## Rhpn2 (Rhophilin-2), Rattus norvegicus

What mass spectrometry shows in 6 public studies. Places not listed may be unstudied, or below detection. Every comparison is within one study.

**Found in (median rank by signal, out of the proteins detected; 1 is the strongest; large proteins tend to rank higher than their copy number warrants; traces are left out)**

Sertoli cells	no. 1900 of 4400 (1 study)
prostate	no. 1800 of 3900 (1 study)
spermatocytes	no. 2100 of 4300 (1 study)
heart primordium	no. 2700 of 7200 (1 study)
submandibular gland	no. 2300 of 4700 (1 study)
spermatids	no. 2400 of 4200 (1 study)
kidney tubules	no. 2800 of 5900 (1 study)
INS-1E cells	no. 4900 of 10000 (1 study)

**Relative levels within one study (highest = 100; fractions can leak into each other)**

fractions of INS-1E cells: cytoplasm 100, whole 42, nucleus 13, membranes 7

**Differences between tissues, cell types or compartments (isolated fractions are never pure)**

Rattus norvegicus INS-1E cells; cytoplasm vs total lysate: 1.8x higher (n=3)
Rattus norvegicus INS-1E cells; membrane fraction vs total lysate: 7.2x lower (n=3)
Rattus norvegicus INS-1E cells; nucleus vs total lysate: 3.3x lower (n=3)